Title: Homo sapiens SLC12A1, Solute carrier family 12 member 1 [Q13621]

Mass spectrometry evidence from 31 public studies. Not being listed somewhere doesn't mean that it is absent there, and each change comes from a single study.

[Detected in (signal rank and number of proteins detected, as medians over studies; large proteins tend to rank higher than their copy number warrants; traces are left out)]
kidney tubulointerstitium  no. 400 of 6800 (1 study)
kidney cortex  no. 370 of 4600 (2 studies, 190 to 550)
urine  no. 460 of 1700 (8 studies, middle half 410 to 500)
kidney  no. 1200 of 3200 (7 studies, 290 to 1300)
kidney tubules  no. 1600 of 5000 (1 study)
SEM cells  no. 4300 of 8100 (1 study)

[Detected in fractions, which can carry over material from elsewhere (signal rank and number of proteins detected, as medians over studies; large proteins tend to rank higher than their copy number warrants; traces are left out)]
urine, extracellular vesicles  no. 110 of 1100 (9 studies, middle half 36 to 160)
kidney tubulointerstitium, extracellular matrix-enriched fraction  no. 310 of 1500 (1 study)
kidney tubulointerstitium, cellular fraction  no. 450 of 2000 (1 study)

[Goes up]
extracellular vesicles isolated from human amniotic fluid; term vs second trimester gestation: 13-fold (n=6)
formalin-fixed paraffin-embedded kidney explant tissue from humans; diabetic kidney disease vs non-diseased kidney: 1.6-fold (n=5)

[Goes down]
adjacent non-tumour kidney tissue from patients with chromophobe renal cell carcinoma; chromophobe renal cell carcinoma tumour vs adjacent healthy kidney tissue: quantified only in healthy kidney (n=10)
urine of people in living kidney transplantation; recipients 4 weeks after transplantation vs donors before transplantation: 1.5-fold (n=23)
urine of people in living kidney transplantation; recipients 1 year after transplantation vs donors before transplantation: 1.9-fold (n=4)